NP_001127815.1 (actin-related protein 3), Sus scrofa

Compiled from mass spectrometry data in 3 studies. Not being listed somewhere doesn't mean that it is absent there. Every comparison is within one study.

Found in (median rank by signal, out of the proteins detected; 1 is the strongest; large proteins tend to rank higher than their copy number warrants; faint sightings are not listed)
  muscle satellite cells: rank 200 of 2700 (1 study)
  skeletal muscle: rank 620 of 1800 (2 studies, 410 to 820)
  skeletal muscle (thigh): rank 650 of 1700 (1 study)
  heart: rank 690 of 1700 (1 study)
  skeletal muscle (upper arm): rank 720 of 1600 (1 study)

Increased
  DMD exon 52 deletion vs wild type, younger than 1 week, in skeletal muscle of domestic pigs: 2.6× (n=4)